Myosin regulatory light chain 2, skeletal muscle isoform (Mylpf), Mus musculus [F6ULR7]

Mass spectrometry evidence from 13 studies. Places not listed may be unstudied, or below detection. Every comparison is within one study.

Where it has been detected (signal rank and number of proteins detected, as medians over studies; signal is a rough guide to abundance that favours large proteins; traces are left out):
muscle | no. 7 of 3500 (1 study)
feces | no. 75 of 990 (1 study)
sciatic nerve | no. 250 of 6800 (2 studies, 69 to 430)
plantaris muscle | no. 88 of 300 (1 study)
C2C12 myotubes | no. 310 of 3100 (2 studies, 10 to 620)
tendon | no. 610 of 2300 (1 study)
skeletal muscle fibers | no. 640 of 1200 (2 studies, 310 to 960)

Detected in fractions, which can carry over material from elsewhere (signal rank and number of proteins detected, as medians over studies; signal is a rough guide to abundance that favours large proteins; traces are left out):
triceps brachii muscle, soluble fraction | no. 4 of 720 (1 study)
triceps brachii muscle, myofibrillar fraction | no. 16 of 460 (1 study)

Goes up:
Zbed6 knockout vs wild type [C2C12 mouse myoblast cells]: 5.9×

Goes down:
homozygous R349P desmin knock-in vs wild type, type I fibers [laser-microdissected type I fibers of soleus and tibialis anterior muscle from mice]: 7.1× (n=3)
homozygous R349P desmin knock-in vs wild type, type IIa fibers [laser-microdissected type IIa fibers of soleus and tibialis anterior muscle from mice]: 2.5× (n=3)

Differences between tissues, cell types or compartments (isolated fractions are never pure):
type IIa vs type I fibers [myosin-heavy-chain-immunolabeled, laser-microdissected skeletal muscle fibers from soleus and tibialis anterior of wild-type mice]: 2.1× higher (n=13)
type IIb vs type I fibers [myosin-heavy-chain-immunolabeled, laser-microdissected skeletal muscle fibers from soleus and tibialis anterior of wild-type mice]: 6.3× higher (n=15)
type IIx vs type I fibers [myosin-heavy-chain-immunolabeled, laser-microdissected skeletal muscle fibers from soleus and tibialis anterior of wild-type mice]: 4.2× higher (n=13)